Title: fmo5 Dimethylaniline monooxygenase in Danio rerio

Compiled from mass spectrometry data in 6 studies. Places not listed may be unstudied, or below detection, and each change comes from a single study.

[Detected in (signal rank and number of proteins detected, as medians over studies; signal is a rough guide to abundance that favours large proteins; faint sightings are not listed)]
• liver	rank 310 of 5200 (1 study)
• gastrointestinal tract	rank 480 of 1700 (1 study)
• larval trunk	rank 2000 of 5700 (1 study)
• endothelial cells	rank 1200 of 2000 (1 study)
• atrium	rank 2900 of 5300 (1 study)
• embryo	rank 2700 of 3800 (1 study)
• ventricle	rank 3200 of 5000 (1 study)